Title: Proteome of human primary B cells one day after Epstein-Barr virus infection [1-209 of 7128]

Primary B cells from human blood were infected with the transforming B95-8 strain of Epstein-Barr virus (EBV). After one day, infected cells were isolated by sorting for surface CD23, which the viral protein EBNA2 induces early after infection. EBV infection drives resting B cells to grow into continuously proliferating lymphoblastoid cells.

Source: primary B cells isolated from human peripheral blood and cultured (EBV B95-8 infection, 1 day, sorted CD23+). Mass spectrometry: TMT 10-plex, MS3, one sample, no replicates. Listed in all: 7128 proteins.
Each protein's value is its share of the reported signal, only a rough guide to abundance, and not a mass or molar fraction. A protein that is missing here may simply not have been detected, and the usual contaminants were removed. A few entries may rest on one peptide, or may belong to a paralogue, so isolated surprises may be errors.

rank,symbol,protein,abundance (%)
1,H3C1,Histone H3.1,0.58
2,H2BC18,Histone H2B type 2-F,0.55
3,MYH9,Myosin-9,0.46
4,PLEC,Plectin,0.4
5,AHNAK,Neuroblast differentiation-associated protein AHNAK,0.38
6,H4C1,Histone H4,0.32
7,H1-3,Histone H1.3,0.3
8,HMGB1,High mobility group protein B1,0.26
9,FLNA,Filamin-A,0.25
10,H1-5,Histone H1.5,0.25
11,NCL,Nucleolin,0.25
12,CORO1A,Coronin-1A,0.25
13,PRKDC,DNA-dependent protein kinase catalytic subunit,0.23
14,CAP1,Adenylyl cyclase-associated protein 1,0.23
15,TLN1,Talin-1,0.22
16,HSPA8,Heat shock cognate 71 kDa protein,0.22
17,ARHGDIB,Rho GDP-dissociation inhibitor 2,0.22
18,PARP1,Poly [ADP-ribose] polymerase 1,0.2
19,H2AX,Histone H2AX,0.2
20,NUMA1,Nuclear mitotic apparatus protein 1,0.19
21,HNRNPU,Heterogeneous nuclear ribonucleoprotein U,0.19
22,MSN,Moesin,0.18
23,CFL1,Cofilin-1,0.18
24,LMNB1,Lamin-B1,0.18
25,HSP90AA1,Heat shock protein HSP 90-alpha,0.18
26,DYNC1H1,Cytoplasmic dynein 1 heavy chain 1,0.17
27,SFPQ,"Splicing factor, proline- and glutamine-rich",0.17
28,PTPRC,Receptor-type tyrosine-protein phosphatase C,0.17
29,VPS13C,Intermembrane lipid transfer protein VPS13C,0.16
30,GAPDH,Glyceraldehyde-3-phosphate dehydrogenase,0.16
31,EZR,Ezrin,0.15
32,RANBP2,E3 SUMO-protein ligase RanBP2,0.15
33,PGK1,Phosphoglycerate kinase 1,0.14
34,LCP1,Plastin-2,0.14
35,LTA4H,Leukotriene A-4 hydrolase,0.14
36,VIM,Vimentin,0.14
37,MACF1,"Microtubule-actin cross-linking factor 1, isoforms 1/2/3/4/5",0.14
38,EEF2,Elongation factor 2,0.14
39,SPTBN1,"Spectrin beta chain, non-erythrocytic 1",0.13
40,TPR,Nucleoprotein TPR,0.13
41,SMC1A,Structural maintenance of chromosomes protein 1A,0.13
42,SNRNP200,U5 small nuclear ribonucleoprotein 200 kDa helicase,0.13
43,BASP1,Brain acid soluble protein 1,0.13
44,SPTAN1,"Spectrin alpha chain, non-erythrocytic 1",0.13
45,PPIA,Peptidyl-prolyl cis-trans isomerase A,0.13
46,IQGAP1,Ras GTPase-activating-like protein IQGAP1,0.13
47,ENO1,Alpha-enolase,0.12
48,TALDO1,Transaldolase,0.12
49,TCOF1,Treacle protein,0.12
50,HNRNPM,Heterogeneous nuclear ribonucleoprotein M,0.12
51,HSPA4,Heat shock 70 kDa protein 4,0.12
52,EEF1A1P5,Putative elongation factor 1-alpha-like 3,0.12
53,ATP5F1A,"ATP synthase F(1) complex subunit alpha, mitochondrial",0.12
54,PDS5B,Sister chromatid cohesion protein PDS5 homolog B,0.12
55,MECP2,Methyl-CpG-binding protein 2,0.12
56,EEF1A2,Elongation factor 1-alpha 2,0.12
57,HP1BP3,Heterochromatin protein 1-binding protein 3,0.12
58,HSP90AB1,Heat shock protein HSP 90-beta,0.11
59,MYCBP2,E3 ubiquitin-protein ligase MYCBP2,0.11
60,POLR2A,DNA-directed RNA polymerase II subunit RPB1,0.11
61,ATM,Serine-protein kinase ATM,0.11
62,IFI16,Gamma-interferon-inducible protein 16,0.11
63,SMCHD1,Structural maintenance of chromosomes flexible hinge domain-containing protein 1,0.11
64,UBC,Polyubiquitin-C,0.11
65,TPI1,Triosephosphate isomerase,0.11
66,PRPF8,Pre-mRNA-processing-splicing factor 8,0.11
67,HMGA1,High mobility group protein HMG-I/HMG-Y,0.1
68,PRDX1,Peroxiredoxin-1,0.1
69,ATP2A3,Sarcoplasmic/endoplasmic reticulum calcium ATPase 3,0.1
70,STIP1,Stress-induced-phosphoprotein 1,0.1
71,DOCK11,Dedicator of cytokinesis protein 11,0.1
72,H1-2,Histone H1.2,0.1
73,SWAP70,Switch-associated protein 70,0.1
74,ALDOA,Fructose-bisphosphate aldolase A,0.1
75,CAST,Calpastatin,0.1
76,RPL3,Large ribosomal subunit protein uL3,0.1
77,VCL,Vinculin,0.098
78,PFN1,Profilin-1,0.097
79,YWHAZ,14-3-3 protein zeta/delta,0.096
80,PLCG2,"1-phosphatidylinositol 4,5-bisphosphate phosphodiesterase gamma-2",0.096
81,XRCC5,X-ray repair cross-complementing protein 5,0.096
82,BOD1L1,Biorientation of chromosomes in cell division protein 1-like 1,0.095
83,HNRNPA2B1,Heterogeneous nuclear ribonucleoproteins A2/B1,0.095
84,UBA6,Ubiquitin-like modifier-activating enzyme 6,0.095
85,HNRNPL,Heterogeneous nuclear ribonucleoprotein L,0.095
86,UBTF,Nucleolar transcription factor 1,0.094
87,UBR4,E3 ubiquitin-protein ligase UBR4,0.093
88,CHD4,Chromodomain-helicase-DNA-binding protein 4,0.092
89,RPS3A,Small ribosomal subunit protein eS1,0.092
90,DOCK8,Dedicator of cytokinesis protein 8,0.092
91,HCLS1,Hematopoietic lineage cell-specific protein,0.092
92,SMC3,Structural maintenance of chromosomes protein 3,0.09
93,PRRC2C,Protein PRRC2C,0.09
94,H1-4,Histone H1.4,0.09
95,BANK1,B-cell scaffold protein with ankyrin repeats,0.09
96,GOLGB1,Golgin subfamily B member 1,0.089
97,ACLY,ATP-citrate synthase,0.088
98,ILF3,Interleukin enhancer-binding factor 3,0.088
99,LSP1,Lymphocyte-specific protein 1,0.087
100,GATD3,"Glutamine amidotransferase-like class 1 domain-containing protein 3, mitochondrial",0.087
101,ACIN1,Apoptotic chromatin condensation inducer in the nucleus,0.087
102,ITPR1,"Inositol 1,4,5-trisphosphate-gated calcium channel ITPR1",0.087
103,RPL5,Large ribosomal subunit protein uL18,0.087
104,SUB1,Activated RNA polymerase II transcriptional coactivator p15,0.087
105,TMSB10,Thymosin beta-10,0.087
106,CAND1,Cullin-associated NEDD8-dissociated protein 1,0.086
107,TOP2B,DNA topoisomerase 2-beta,0.086
108,CCT5,T-complex protein 1 subunit epsilon,0.086
109,ALDH9A1,4-trimethylaminobutyraldehyde dehydrogenase,0.085
110,TES,Testin,0.084
111,EIF3A,Eukaryotic translation initiation factor 3 subunit A,0.084
112,SYK,Tyrosine-protein kinase SYK,0.084
113,PDIA3,Protein disulfide-isomerase A3,0.083
114,HSPD1,"60 kDa heat shock protein, mitochondrial",0.083
115,AKAP13,A-kinase anchor protein 13,0.083
116,GDI2,Rab GDP dissociation inhibitor beta,0.083
117,SF3B1,Splicing factor 3B subunit 1,0.083
118,MATR3,Matrin-3,0.083
119,BAZ1B,Tyrosine-protein kinase BAZ1B,0.082
120,HK1,Hexokinase-1,0.082
121,GCN1,Stalled ribosome sensor GCN1,0.082
122,CCT8,T-complex protein 1 subunit theta,0.082
123,EML4,Echinoderm microtubule-associated protein-like 4,0.081
124,ATRX,Transcriptional regulator ATRX,0.081
125,MICAL3,[F-actin]-monooxygenase MICAL3,0.081
126,EPRS1,Bifunctional glutamate/proline--tRNA ligase,0.081
127,FMNL1,Formin-like protein 1,0.081
128,INPP5D,"Phosphatidylinositol 3,4,5-trisphosphate 5-phosphatase 1",0.081
129,RAD50,DNA repair protein RAD50,0.081
130,HNRNPK,Heterogeneous nuclear ribonucleoprotein K,0.08
131,IL16,Pro-interleukin-16,0.08
132,CALR,Calreticulin,0.08
133,KTN1,Kinectin,0.08
134,CLTC,Clathrin heavy chain 1,0.08
135,PTPN6,Tyrosine-protein phosphatase non-receptor type 6,0.079
136,PPP1R12A,Protein phosphatase 1 regulatory subunit 12A,0.078
137,XRCC6,X-ray repair cross-complementing protein 6,0.078
138,DHX9,ATP-dependent RNA helicase A,0.078
139,TRIM28,Transcription intermediary factor 1-beta,0.077
140,NNT,"NAD(P) transhydrogenase, mitochondrial",0.077
141,UBA1,Ubiquitin-like modifier-activating enzyme 1,0.077
142,NONO,Non-POU domain-containing octamer-binding protein,0.077
143,CCAR2,Cell cycle and apoptosis regulator protein 2,0.077
144,LRBA,Lipopolysaccharide-responsive and beige-like anchor protein,0.077
145,HCFC1,Host cell factor 1,0.076
146,ACTR3,Actin-related protein 3,0.075
147,HNRNPA3,Heterogeneous nuclear ribonucleoprotein A3,0.075
148,HSPA9,"Stress-70 protein, mitochondrial",0.075
149,HIP1R,Huntingtin-interacting protein 1-related protein,0.075
150,HADHA,"Trifunctional enzyme subunit alpha, mitochondrial",0.074
151,TUBB2A,Tubulin beta-2A chain,0.074
152,PHF3,PHD finger protein 3,0.074
153,CR2,Complement receptor type 2,0.074
154,MYO18A,Unconventional myosin-XVIIIa,0.074
155,PTMA,Prothymosin alpha,0.074
156,USP9X,Ubiquitin carboxyl-terminal hydrolase 9X,0.074
157,DDX17,Probable ATP-dependent RNA helicase DDX17,0.074
158,LASP1,LIM and SH3 domain protein 1,0.073
159,CNTRL,Centriolin,0.073
160,PDS5A,Sister chromatid cohesion protein PDS5 homolog A,0.073
161,DDX21,Nucleolar RNA helicase 2,0.073
162,DARS1,"Aspartate--tRNA ligase, cytoplasmic",0.072
163,NOLC1,Nucleolar and coiled-body phosphoprotein 1,0.072
164,SMARCC2,SWI/SNF complex subunit SMARCC2,0.072
165,FLII,Protein flightless-1 homolog,0.071
166,TKT,Transketolase,0.071
167,HUWE1,E3 ubiquitin-protein ligase HUWE1,0.071
168,RBMX,"RNA-binding motif protein, X chromosome",0.071
169,RECQL,ATP-dependent DNA helicase Q1,0.071
170,VCP,Transitional endoplasmic reticulum ATPase,0.07
171,HNRNPR,Heterogeneous nuclear ribonucleoprotein R,0.07
172,SF3B3,Splicing factor 3B subunit 3,0.07
173,KHSRP,Far upstream element-binding protein 2,0.069
174,HSPA5,Endoplasmic reticulum chaperone BiP,0.068
175,SEPTIN9,Septin-9,0.068
176,PDCD11,Protein RRP5 homolog,0.068
177,ZFP36L1,mRNA decay activator protein ZFP36L1,0.068
178,NIPBL,Nipped-B-like protein,0.068
179,NPM1,Nucleophosmin,0.068
180,FLNB,Filamin-B,0.068
181,SRRT,Serrate RNA effector molecule homolog,0.068
182,PDCD6IP,Programmed cell death 6-interacting protein,0.068
183,LRRFIP1,Leucine-rich repeat flightless-interacting protein 1,0.067
184,HDGF,Hepatoma-derived growth factor,0.067
185,COBLL1,Cordon-bleu protein-like 1,0.066
186,HMGB2,High mobility group protein B2,0.066
187,NOP58,Nucleolar protein 58,0.066
188,SLTM,SAFB-like transcription modulator,0.066
189,RNF213,E3 ubiquitin-protein ligase RNF213,0.066
190,DKC1,H/ACA ribonucleoprotein complex subunit DKC1,0.066
191,BRD4,Bromodomain-containing protein 4,0.066
192,ARPC2,Actin-related protein 2/3 complex subunit 2,0.066
193,DIAPH1,Protein diaphanous homolog 1,0.066
194,WDFY4,WD repeat- and FYVE domain-containing protein 4,0.065
195,SIPA1L1,Signal-induced proliferation-associated 1-like protein 1,0.065
196,EIF3C,Eukaryotic translation initiation factor 3 subunit C,0.065
197,IMMT,MICOS complex subunit MIC60,0.065
198,TOP1,DNA topoisomerase 1,0.065
199,ARHGAP45,Rho GTPase-activating protein 45,0.064
200,RCSD1,CapZ-interacting protein,0.064
201,YLPM1,YLP motif-containing protein 1,0.064
202,CNDP2,Cytosolic non-specific dipeptidase,0.064
203,HSP90B1,Endoplasmin,0.064
204,GANAB,Neutral alpha-glucosidase AB,0.064
205,CSK,Tyrosine-protein kinase CSK,0.063
206,ADAR,Double-stranded RNA-specific adenosine deaminase,0.063
207,RABEP1,Rab GTPase-binding effector protein 1,0.063
208,PSMD2,26S proteasome non-ATPase regulatory subunit 2,0.063
209,PSMD1,26S proteasome non-ATPase regulatory subunit 1,0.063

The ranking still resembles resting lymphocytes, led by histones, cytoskeletal proteins and HMGB1. Chaperones such as HSPA8 and HSP90AA1 and glycolytic enzymes such as GAPDH, PGK1 and ENO1 also rank high.